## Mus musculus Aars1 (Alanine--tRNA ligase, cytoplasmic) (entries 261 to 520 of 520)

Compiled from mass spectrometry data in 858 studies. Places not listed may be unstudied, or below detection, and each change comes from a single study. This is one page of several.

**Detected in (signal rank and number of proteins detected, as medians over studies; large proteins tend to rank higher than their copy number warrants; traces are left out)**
lacrimal gland	no. 620 of 1500 (1 study)
pre-B cells	no. 900 of 3000 (2 studies, 370 to 1400)
bone marrow-derived dendritic cells	no. 880 of 2900 (2 studies, 840 to 920)
lung	no. 1200 of 5700 (18 studies, middle half 760 to 1800)
lung neutrophils	no. 1000 of 4000 (2 studies, 970 to 1100)
intestine	no. 1300 of 6000 (4 studies, 360 to 2200)
1-cell embryo	no. 750 of 2000 (2 studies, 640 to 860)
adipose tissue	no. 1400 of 6500 (1 study)
back skin dermis	no. 730 of 1900 (1 study)
caudate putamen	no. 650 of 1500 (1 study)
forebrain excitatory neurons	no. 1200 of 4700 (1 study)
gastrocnemius muscle	no. 950 of 3100 (6 studies, 730 to 1400)
naive CD8+ T cells	no. 1200 of 4700 (2 studies, 1100 to 1300)
thoracic aorta	no. 1600 of 7900 (1 study)
colon (Mus musculus with Citrobacter rodentium)	no. 1200 of 4700 (1 study)
oocytes	no. 1000 of 3600 (5 studies, 390 to 1300)
spleen T cells	no. 1000 of 3300 (1 study)
mammary tumor cells	no. 940 of 2800 (2 studies, 200 to 1700)
C2C12 myotubes	no. 1100 of 3700 (4 studies, 470 to 1800)
kidney (Mus musculus with Mouse kidney parvovirus)	no. 830 of 2100 (1 study)
EpH4 cells	no. 780 of 1800 (1 study)
small intestine epithelium	no. 1200 of 4200 (2 studies, 830 to 1600)
Hoxb8 progenitor cells	no. 1300 of 4800 (1 study)
synovial fluid	no. 850 of 2000 (1 study)
muscle-tendon junction	no. 1100 of 3400 (1 study)
cortical thymic epithelial cells	no. 1100 of 2900 (1 study)
saliva	no. 1000 of 2700 (1 study)
brown adipose tissue	no. 1400 of 4700 (8 studies, middle half 1000 to 1800)
peritoneal exudate cells	no. 1400 of 4700 (1 study)
metaphase II oocytes	no. 820 of 1600 (1 study)
glomerulus	no. 1300 of 4200 (5 studies, 840 to 2500)
cochlea	no. 750 of 1300 (1 study)
heart	no. 1300 of 3700 (31 studies, middle half 1000 to 1800)
skin	no. 1100 of 2600 (4 studies, 880 to 1200)
ileum (Mus musculus with Schistosoma mansoni)	no. 710 of 1100 (1 study)
gonadal white adipocytes	no. 1900 of 7600 (1 study)
prostate	no. 1200 of 3100 (2 studies, 1000 to 1400)
dorsal root ganglion macrophages	no. 940 of 1900 (1 study)
colon epithelium (Mus musculus with Citrobacter rodentium)	no. 1800 of 6300 (1 study)
cortical GFP-negative cells	no. 1400 of 3900 (2 studies, 830 to 2000)
mesangial cells	no. 1300 of 3500 (1 study)
kidney tubules	no. 1800 of 6100 (2 studies, 1600 to 1900)
colonic mucus	no. 880 of 1500 (1 study)
blood basophils	no. 1400 of 3700 (1 study)
splenic red pulp macrophages	no. 1900 of 6400 (1 study)
glomerular endothelial cells	no. 1500 of 4000 (1 study)
heart infarct border zone	no. 1300 of 2900 (1 study)
LSK hematopoietic stem and progenitor cells	no. 920 of 1500 (1 study)
tibialis anterior muscle	no. 1100 of 2000 (3 studies, 780 to 1200)
blood myeloid cells	no. 1800 of 6000 (1 study)
tendon	no. 1300 of 3000 (2 studies)
aorta	no. 1500 of 4000 (4 studies, 1000 to 1900)
splenic CD4+ T cells	no. 990 of 1700 (1 study)
oocytes and preimplantation embryos	no. 1300 of 2600 (1 study)
marginal zone B cells	no. 1700 of 4900 (1 study)
splenic marginal zone B cells	no. 1700 of 4900 (1 study)
cerebrospinal fluid	no. 1100 of 1900 (3 studies, 1100 to 1400)
peritoneal macrophages	no. 2100 of 6800 (1 study)
intestinal crypts	no. 1600 of 3800 (2 studies, 1300 to 1800)
abscess interface (Mus musculus with Staphylococcus aureus)	no. 1200 of 2200 (1 study)
kidney abscess (Mus musculus with Staphylococcus aureus)	no. 1200 of 2100 (1 study)
bone marrow inflammatory monocytes	no. 2100 of 6700 (1 study)
hippocampal graft (Homo sapiens with Mus musculus)	no. 2200 of 7600 (1 study)
left ventricle	no. 1800 of 4800 (5 studies, 670 to 2400)
right ventricle	no. 1900 of 4900 (3 studies, 720 to 2400)
Hoxb8-derived neutrophils	no. 1700 of 3900 (1 study)
quadriceps muscle	no. 1500 of 3100 (3 studies, 400 to 2100)
cardiomyocytes	no. 2100 of 5800 (2 studies, 780 to 3400)
brain endothelial cells	no. 1800 of 4300 (5 studies, 1400 to 2000)
kidney cortex	no. 1200 of 1800 (1 study)
circle of Willis	no. 1800 of 4000 (1 study)
mammary xenograft tumor (Homo sapiens with Mus musculus)	no. 4400 of 8100 (1 study)

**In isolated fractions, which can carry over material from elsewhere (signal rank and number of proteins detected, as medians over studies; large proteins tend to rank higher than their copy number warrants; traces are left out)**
MH-S cells, extracellular vesicles	no. 48 of 4300 (1 study)
liver, post-nuclear supernatant	no. 71 of 3800 (1 study)
embryonic fibroblasts, cytoplasm	no. 65 of 2000 (1 study)
SCLC cells, extracellular vesicles	no. 84 of 2300 (1 study)
embryonic stem cells, cytosol	no. 100 of 3300 (1 study)
primary myoblasts, cytoplasm	no. 140 of 3800 (1 study)
stem cells, chromatin	no. 210 of 4300 (1 study)
cerebral cortex, synaptoneurosomes	no. 310 of 8600 (1 study)
hepatic stellate cells, cytosol	no. 200 of 3100 (1 study)
gastrocnemius muscle, soluble fraction	no. 270 of 4300 (1 study)
4T1 cells, extracellular vesicles	no. 140 of 1100 (1 study)
cortical neuron neurites, neurites	no. 280 of 4500 (1 study)
pancreas, peptide fraction (molecular weight cut-off filtrate)	no. 93 of 510 (1 study)
retina photoreceptor segments, photoreceptor segments	no. 230 of 3000 (1 study)
embryonic fibroblasts, membranes	no. 270 of 3700 (1 study)
skeletal muscle, cytosol	no. 170 of 1500 (1 study)
Neuro-2a cells, soluble fraction	no. 160 of 1300 (1 study)
mesothelial cells, cytosol	no. 300 of 4200 (1 study)
retina outer nuclear layer, outer nuclear layer	no. 260 of 3200 (1 study)
spinal cord, insoluble fraction	no. 290 of 3800 (1 study)
MC38 cells, culture medium	no. 200 of 1800 (1 study)
C2C12 cells, cytoplasm	no. 410 of 6900 (1 study)
epiblast stem cells, chromatin	no. 310 of 4000 (1 study)
cancer-associated fibroblasts, culture medium	no. 290 of 3400 (1 study)
E0771 LM2 cells, plasma membrane	no. 310 of 3300 (1 study)
dermal microvascular endothelial cells, extracellular vesicles	no. 320 of 3300 (1 study)
brain, synaptic vesicles	no. 310 of 3100 (1 study)
liver, cytoplasm	no. 450 of 6600 (1 study)
TKE2 cells, extracellular vesicles	no. 200 of 1200 (1 study)
astrocytes, culture medium	no. 360 of 3400 (1 study)
Renca cells, extracellular vesicles	no. 180 of 840 (1 study)
pancreatic cancer cells, culture medium	no. 340 of 2800 (1 study)
MIN6 cells, extracellular vesicles	no. 210 of 1100 (1 study)
small intestinal epithelial cells, cytosol	no. 460 of 4900 (1 study)
cortical neuron soma, soma	no. 510 of 5800 (1 study)
RAW264.7 osteoclast-like cells, extracellular vesicles	no. 170 of 610 (1 study)
bone marrow, cytoplasm	no. 600 of 7300 (1 study)
cortical neurons, axons	no. 240 of 1100 (1 study)
hippocampus, cytosol	no. 650 of 7800 (1 study)
cerebral cortex, cytosol	no. 670 of 8200 (1 study)
pancreas, soluble fraction	no. 510 of 4000 (1 study)
9091 pancreatic cancer cells, culture medium	no. 420 of 2700 (1 study)
brain, extracellular vesicles	no. 320 of 1500 (2 studies, 140 to 510)
cerebellar neurons, axons	no. 280 of 1100 (1 study)
fibroblasts, culture medium	no. 380 of 1900 (2 studies, 320 to 440)
bone marrow c-Kit+ cells, culture medium	no. 280 of 1000 (1 study)
MIN6 cells, culture medium	no. 290 of 1100 (1 study)
brain endothelial cells, extracellular vesicles	no. 620 of 4900 (1 study)
small intestine, extracellular vesicles	no. 270 of 900 (1 study)
hippocampus, FACS-sorted mossy fiber synaptosomes	no. 440 of 2400 (1 study)
brain, synaptoneurosomes	no. 590 of 4300 (1 study)
iKras PDAC cells, OOPS organic phase	no. 480 of 2600 (1 study)
cortical neurons, membranes	no. 410 of 1900 (1 study)
cytotoxic T cells, culture medium	no. 300 of 1000 (1 study)
brain and spinal cord, myelin	no. 640 of 4400 (1 study)
heart, membranes	no. 510 of 2700 (1 study)
lung, extracellular vesicles	no. 600 of 3600 (1 study)
liver, extracellular vesicles	no. 380 of 1400 (1 study)
cerebral cortex, synaptosomes	no. 850 of 6400 (2 studies, 390 to 1300)
liver, nuclear extract	no. 860 of 6500 (1 study)
heart left ventricle, soluble fraction	no. 670 of 3800 (1 study)
hippocampus, synaptosomes	no. 770 of 4900 (4 studies, 400 to 1600)
early differentiated embryonic stem cells, chromatin	no. 720 of 4200 (1 study)
striatum, synaptosomes	no. 1100 of 7800 (1 study)
iKras PDAC cells, RNA-bound proteins (OOPS interface)	no. 560 of 2200 (1 study)
synaptosomes	no. 660 of 3000 (1 study)
brain, membranes	no. 770 of 3900 (3 studies, 600 to 980)
skeletal muscle, soluble fraction	no. 720 of 3100 (1 study)
embryonic stem cells, nucleus	no. 960 of 5400 (2 studies, 250 to 1700)
embryonic stem cells, chromatin	no. 810 of 3900 (4 studies, 420 to 1200)
brain endothelial cells, culture medium	no. 590 of 2000 (1 study)
embryonic stem cells, mitotic chromosomes	no. 740 of 3100 (1 study)
striatum synaptosomes, synaptosomes	no. 680 of 2500 (1 study)
8661 pancreatic cancer cells, culture medium	no. 700 of 2600 (1 study)
gonadal white adipocytes, culture medium	no. 1100 of 6900 (1 study)
tail tendon, soluble fraction	no. 710 of 2600 (1 study)
T-cell blasts, exosomes	no. 830 of 3500 (1 study)
T-cell blasts, T-cell immunological synaptosomes	no. 820 of 3300 (1 study)
brain, mitochondria	no. 800 of 3100 (1 study)
liver, extracellular matrix	no. 780 of 2800 (1 study)
primary hepatocytes, culture medium	no. 800 of 2900 (1 study)
bone marrow, membranes	no. 1400 of 8900 (1 study)
retina, membranes	no. 990 of 4200 (1 study)
frontal cortex, synaptosomes	no. 840 of 3000 (1 study)
GT1-7 cells, light organelle pellet	no. 930 of 3500 (1 study)
pluripotent stem cells, chromatin	no. 1200 of 5600 (1 study)
liver, membranes	no. 930 of 3500 (1 study)
lung, nuclear extract	no. 1400 of 7400 (1 study)
GT1-7 cells, mitochondria	no. 980 of 3400 (1 study)
inferior colliculus, synaptosome-enriched P2 fraction	no. 1300 of 4700 (1 study)
bone marrow neutrophils, neutrophil extracellular traps	no. 1300 of 4600 (1 study)
brain microvessels, microvascular fragments	no. 1800 of 9100 (1 study)
kidney, nuclear extract	no. 2000 of 7200 (1 study)

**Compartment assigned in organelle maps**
cytosol	kidney, liver, tibialis anterior muscle, E14TG2a cells, RAW264.7 cells

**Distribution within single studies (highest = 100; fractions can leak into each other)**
heart 100, telencephalon 64, cerebellum 63, kidney 54, down to lung 41
liver 100, brain 79, kidney 35
thymus 100, spleen 87, lung 27, kidney 21
liver 100, brain 68, kidney 43
bone marrow 100, brain 100, liver 100, spleen 94, down to heart 44
sciatic nerve 100, dorsal spinal cord 79, dorsal root ganglion 60, paw skin 50
fractions of neural stem cells: cytosol 100, whole 45, nucleus 6
fractions of 4T1 cells: large extracellular vesicles 100, small extracellular vesicles 83, 2800 g pellet 52, blebbisomes 48, down to motile vesicles 32

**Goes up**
primary B cells from mouse lymph nodes, activated in culture | LPS + IL-4 stimulation vs naive | 4.9× (n=3)
primary B cells from mouse lymph nodes | activated vs naive | 3.6× (n=3)
CD19+ B cells sorted from lymph nodes of adult C57BL/6 mice | LPS and IL-4 (24 h) vs naive | 3.2× (n=3)
splenic CD23+ B cells from mice, purified and stimulated in vitro | TLR9 ligand added vs none, in wild-type B cells stimulated with anti-IgM and anti-CD40 | 1.9× (n=4)
splenic CD23+ B cells from mice, purified and stimulated in vitro | TLR9 ligand added vs none, in Rock1 knockout B cells stimulated with anti-IgM and anti-CD40 | 1.9× (n=4)
B cells purified from lymph nodes of adult C57BL/6 mice | anti-CD40 (40 h) vs naive | 1.8× (n=3)
B cells purified from lymph nodes of adult C57BL/6 mice | anti-CD40 + IL-4 (40 h) vs naive | 2.8× (n=3)
B cells purified from lymph nodes of adult C57BL/6 mice | anti-IgM (40 h) vs naive | 2.9× (n=3)
B cells purified from lymph nodes of adult C57BL/6 mice | anti-IgM + anti-CD40 (40 h) vs naive | 2.9× (n=3); this study has 2 more such comparisons
blastocysts from C57BL/6J female x PWK/PhJ male mice, cultured in vitro from 8-cell embryos vs full-grown oocytes of C57BL/6J female mice | blastocyst vs full-grown oocyte | 3.2× (n=2)
naive CD4 T cells sorted from lymph nodes of mice | 24 h anti-CD3/CD28 activation vs resting, wild type | 9.6× (n=3)
CD8+ T cells from wild-type mice | CD3/CD28 stimulation for 48 h vs not stimulated, Foxk1 knockout | 2.9× (n=4)
in vitro activated cytotoxic T lymphocytes from mouse, maintained in IL-2 | Usp30 knockout vs wild type, IL-2 maintained | 1.8× (n=4)
in vitro activated cytotoxic T lymphocytes from mouse, maintained in IL-2 | Usp30 knockout vs wild type, both restimulated with anti-CD3 for 4.5 h | 1.7× (n=4)
in vitro activated cytotoxic T lymphocytes from mouse, maintained in IL-2 | Usp30 knockout vs wild type, both restimulated with anti-CD3 for 4.5 h plus cycloheximide | 1.6× (n=4)
mouse embryonic fibroblasts and early iPSC colonies during reprogramming with Yamanaka factors | day 3 vs day 0 of reprogramming, CYLD-deficient | 1.5× (n=3)
epididymal visceral white adipose tissue of mice | 8 weeks high-fat diet vs 8 weeks regular chow | 2× (n=5)
epididymal visceral white adipose tissue of mice | 4 weeks high-fat diet then 4 weeks chow vs 8 weeks regular chow | 1.8× (n=5)
mouse EPP2 pancreatic cancer cells with doxycycline-induced Cas9 | Ctu1 knockout vs control, both DMSO | 1.6× (n=5)
mouse EPP2 pancreatic cancer cells with doxycycline-induced Cas9 | Elp3 knockout vs control, both DMSO | 2× (n=5)
mouse EPP2 pancreatic cancer cells with doxycycline-induced Cas9 | Ctu1 knockout vs control, both with 50 nM rapamycin | 2.4× (n=5)
mouse EPP2 pancreatic cancer cells with doxycycline-induced Cas9 | Elp3 knockout vs control, both with 50 nM rapamycin | 2.4× (n=5)
heart tissue of mice | heterozygous Chchd10 mutant knock-in vs wild type | 1.8× (n=4)
heart of young mice | cardiac-specific Cox10 knockout vs wild type | 2.1× (n=5)
heart tissue of mice | Barth syndrome model vs wild type, both given solvent | 2.4× (n=3)
left ventricular heart tissue of mice with cardiomyocyte-selective Rhot1/2 deletion or controls | cardiomyocyte Rhot1/2 knockout vs control, at 1 day of age | 1.3× (n=6)
immortalized adult-derived mouse microglial (IMG) cells | LPS (24 h) vs untreated, in wild type cells | 1.5× (n=3)
immortalized adult-derived mouse microglial (IMG) cells | LPS (24 h) vs untreated, in Kdm5b knockout cells | 1.6× (n=3)
immortalized bone-marrow-derived macrophages from mice | Pam3CSK4 (100 ng/mL, 6 h) vs untreated | 1.6× (n=3)
immortalized bone-marrow-derived macrophages from mice | Pam3CSK4 priming then transfected Kdo2-lipid A vs untreated | 1.6× (n=3)
kidney of adult mice | unilateral ureteral obstruction vs sham operation | 2.3× (n=5)
Slc33a1 knockout KPK mouse lung cancer cells | Slc33a1 knockout with empty vector vs Slc33a1 cDNA add-back | 1.9× (n=3)
cytoplasmic fraction of livers from 3-month-old C57BL/6 mice | p62 T352A knock-in vs p62 wild type, both with hepatocyte Atg7 knockout | 1.5×
lung tissue of mice | bleomycin vs saline, in Vcan heterozygous mice | 2.8× (n=3)
oocyte-like cells (mini-oocytes) induced in culture from mouse embryonic stem cells vs fully grown oocytes collected from ovaries of mice | 4F mini-oocytes (day 21) vs in vivo fully grown oocytes | 1.7× (n=3)
oocyte-like cells (mini-oocytes) induced in culture from mouse embryonic stem cells vs fully grown oocytes collected from ovaries of mice | 8F mini-oocytes (day 21) vs in vivo fully grown oocytes | 2× (n=3)
naive CD4+ T cells purified from spleens of mice | 24 h activation with anti-CD3/CD28 vs resting, young mice | 2.8× (n=3)
mouse NIH-3T3 fibroblasts | valinomycin vs vehicle | 1.6× (n=3)
oocytes isolated from mouse ovaries | postnatal day 5 vs day 2 | 1.7× (n=6)
primary hepatocytes isolated from liver of adult male C57BL/6NTac mice and 2D-cultured vs liver of adult male C57BL/6NTac mice | 24 h 2D culture of primary hepatocytes vs whole liver | 2.2× (n=8)
serum-free conditioned medium of mouse RAW264.7 macrophage cells | DMXAA (4 h) vs DMSO | 1.5× (n=3)
phagosomes isolated from RAW264.7 mouse macrophages | IFN-γ activation vs resting | 2.4× (n=3)
flow-sorted splenic CD4+ T cells from Plasmodium chabaudi-infected mice at day 6 of infection | activated (CD11a-positive) vs control (CD11a-negative) CD4+ T cells, in wild-type mice | 1.7× (n=3)

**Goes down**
secreted proteins in concentrated culture supernatant of mouse 9091 pancreatic cancer cells | trametinib plus nintedanib (7 days) vs untreated | 2× (n=3)
primary B cells from mouse lymph nodes, activated in culture | rapamycin vs no rapamycin, both with anti-IgM + anti-CD40 + IL-4 | 1.5× (n=3)
single pre-implantation mouse embryos | mTOR inhibitor (5 days) vs normal E4.5 | 2.2× (n=4)
decellularized extracellular matrix of colon from mice | DSS colitis day 80 vs healthy | 1.5× (n=5)
EpCAM+ colonic epithelial cells sorted from distal colon of C57BL/6 mice | wild-type C. rodentium-attached cells (6 dpi) vs uninfected | 1.3× (n=3)
EpCAM+ colonic epithelial cells sorted from distal colon of C57BL/6 mice | CRM12 C. rodentium-attached cells (6 dpi) vs uninfected | 1.4× (n=3)
mouse embryonic fibroblasts and early iPSC colonies during reprogramming with Yamanaka factors | CYLD-deficient vs wild-type, day 3 of reprogramming | 1.9× (n=3)
mouse embryonic fibroblasts and early iPSC colonies during reprogramming with Yamanaka factors | CYLD-deficient vs wild-type, day 4 of reprogramming | 2.2× (n=3)
mouse E14 embryonic stem cells | mTOR inhibitor (24 h) vs untreated | 1.7× (n=3)
mouse E14 embryonic stem cells | mTOR inhibitor (48 h) vs untreated | 1.8× (n=3)
mouse embryonic stem cell-derived gastruloids | 48 h vs 0 h | 2× (n=3)
mouse embryonic stem cell-derived gastruloids | 72 h vs 0 h | 1.9× (n=3)
mouse embryonic stem cell-derived gastruloids | 96 h vs 0 h | 2× (n=3)
mouse embryonic stem cell-derived gastruloids | 120 h vs 0 h | 2.5× (n=3)
whole lenses of postnatal day 30 C57BL/6J mice vs whole lenses of postnatal day 1 C57BL/6J mice | postnatal day 30 vs postnatal day 1, wild type | 1.4× (n=3)
cytoplasmic fraction of livers from 3-month-old C57BL/6 mice | hepatocyte-specific Atg7 knockout vs control | 1.6×
mouse MBEC4 brain microvascular endothelial cells | low arginine vs normal arginine medium, both with DMSO | 1.6× (n=3)
spleen of C57BL/6J mice | 4 weeks vs 1 week of age | 1.8× (n=10)

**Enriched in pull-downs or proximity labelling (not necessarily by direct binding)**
chromatin immunoprecipitates from formaldehyde-crosslinked lung of C57BL/6N mice | BMAL1 pull-down vs IgG control, ZT7 | quantified only in BMAL1 ZT7 (n=3)
chromatin immunoprecipitates from formaldehyde-crosslinked lung of C57BL/6N mice | CLOCK pull-down vs IgG control, ZT7 | quantified only in CLOCK ZT7 (n=3)
streptavidin pull-downs from mouse MuTuDC dendritic cells expressing TurboID-IRAP | biotin added vs no biotin, after yeast cell uptake | 2.7× (n=4)

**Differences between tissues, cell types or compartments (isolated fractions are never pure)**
extracellular vesicles from mouse 4T1 breast cancer cells | MoVes vs small EVs | 2.3× lower (n=3)
extracellular vesicles from mouse 4T1 breast cancer cells | MoVes vs large EVs | 3.7× lower (n=3)
Mus musculus | brain capillary fraction vs whole brain lysate | 5.4× lower (n=4)
Mus musculus | isolated brain endothelial cells vs full brain tissue | 3.4× lower (n=4)
Mus musculus synaptic membranes | cerebellum vs hippocampus, males | 2.2× higher (n=4)
Mus musculus | kidney vs brain | 2.3× lower (n=2)
Mus musculus | kidney vs brain | 1.6× lower (n=2)
Mus musculus nuclear extract | kidney vs liver, ZT4 | 3.2× lower (n=3)
Mus musculus nuclear extract | kidney vs liver, ZT7 | 1.6× lower (n=3)
Mus musculus nuclear extract | kidney vs liver, ZT10 | 2.5× lower (n=3)
Mus musculus | liver vs brain | 1.4× higher (n=2)
Mus musculus nuclear extract | lung vs liver, ZT10 | 4.5× lower (n=3)
mouse neural stem cells | nucleus vs whole cell input | 7.5× lower (n=4)
mouse neural stem cells | nucleus vs cytosol | 17× lower (n=4)
Mus musculus | sorted mast cells vs total peritoneal exudate cells | 1.7× higher (n=6)
Mus musculus T-cell blasts | exosomes vs parental cell lysate | 2.1× lower (n=3)
Mus musculus T-cell blasts | exosomes vs parental cell lysate | 1.6× lower (n=3)

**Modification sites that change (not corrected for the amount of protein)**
S249 phosphorylation (Q8BGQ7): mouse Ba/F3 pro-B cells expressing JAK2 | JAK2 V617F vs wild-type JAK2, both untreated | 1.6× lower (n=4)
S249 phosphorylation (Q8BGQ7): mouse Ba/F3 pro-B cells expressing JAK2 | ruxolitinib and EPO vs EPO alone, wild-type JAK2 | quantified only in WT EPO (n=4)
S399 phosphorylation (Q8BGQ7): mouse Ba/F3 pro-B cells expressing JAK2 | JAK2 V617F vs wild-type JAK2, both untreated | 1.5× lower (n=4)
S399 phosphorylation (Q8BGQ7): mouse Ba/F3 pro-B cells expressing JAK2 | ruxolitinib and EPO vs EPO alone, wild-type JAK2 | 2.4× lower (n=4)
S399 phosphorylation (Q8BGQ7): hippocampus of adult male C57BL/6N mice | pilocarpine-induced status epilepticus vs mock treatment, both 4 h after, diazepam given to both | 2.2× higher (n=4)